**Kif5c – Kinesin heavy chain isoform 5C, Rattus norvegicus**

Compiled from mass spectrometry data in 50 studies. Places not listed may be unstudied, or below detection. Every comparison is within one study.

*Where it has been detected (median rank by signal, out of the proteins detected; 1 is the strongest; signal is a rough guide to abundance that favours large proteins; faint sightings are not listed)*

  cortical neurons | #170 of 3300 (2 studies, 110 to 240)
  neurointermediate lobe of pituitary | #320 of 7400 (2 studies, 130 to 500)
  frontal cortex | #360 of 5800 (2 studies, 260 to 460)
  medial prefrontal cortex | #320 of 4500 (1 study)
  cerebellum molecular layer | #410 of 5100 (1 study)
  cerebellar white matter | #400 of 4900 (1 study)
  lateral septum | #360 of 3800 (1 study)
  hippocampus | #460 of 4200 (10 studies, middle half 410 to 540)
  medial amygdala | #490 of 4500 (1 study)
  nucleus accumbens | #620 of 5900 (2 studies, 260 to 970)
  neocortex | #510 of 3300 (1 study)
  spinal cord | #950 of 5500 (4 studies, 560 to 1400)
  visual cortex | #620 of 1900 (1 study)
  brain | #940 of 3200 (9 studies, middle half 560 to 1300)
  trigeminal ganglion | #1200 of 4800 (1 study)
  spinal dorsal horn | #710 of 1700 (1 study)
  cerebral cortex | #1100 of 3900 (1 study)
  PC12 cells | #1200 of 3600 (3 studies, 500 to 1400)
  cultured neuronal cells | #1800 of 6300 (1 study)
  bone marrow mesenchymal stromal cells | #2000 of 7300 (1 study)
  INS-1E cells | #2700 of 10000 (1 study)
  oligodendrocyte precursor cells | #2000 of 3400 (1 study)
  R28 cells | #2300 of 4200 (1 study)
  INS-1 832/13 cells | #2200 of 3200 (1 study)
  INS-1 cells | #2900 of 5000 (1 study)

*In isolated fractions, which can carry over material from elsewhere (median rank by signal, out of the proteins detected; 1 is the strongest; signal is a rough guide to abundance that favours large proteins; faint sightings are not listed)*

  frontal cortex, synaptosomes | #280 of 6700 (1 study)
  hippocampus, synaptoneurosomes | #210 of 3800 (1 study)
  brain, synaptic vesicles | #520 of 3200 (1 study)
  INS-1E cells, cytoplasm | #1300 of 6800 (1 study)
  cultured neuronal cells, culture medium | #840 of 2900 (1 study)

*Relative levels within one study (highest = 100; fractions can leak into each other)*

  fractions of INS-1E cells: cytoplasm 100, whole 30, nucleus 23, membranes 8

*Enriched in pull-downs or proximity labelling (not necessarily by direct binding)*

  wild-type 14-3-3 pull-down vs K49E mutant 14-3-3 pull-down, both with vehicle [GST-14-3-3 epsilon pull-downs from cortical neuron lysate of embryonic rats]: 3.5× (n=3)

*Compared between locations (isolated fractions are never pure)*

  brain vs liver [Rattus norvegicus]: quantified only in brain (n=3)
  cytoplasm vs total lysate [Rattus norvegicus INS-1E cells]: 2.5× higher (n=3)
  membrane fraction vs total lysate [Rattus norvegicus INS-1E cells]: 4.8× lower (n=3)
  liver vs brain [Rattus norvegicus]: quantified only in brain (n=8, technical repeats)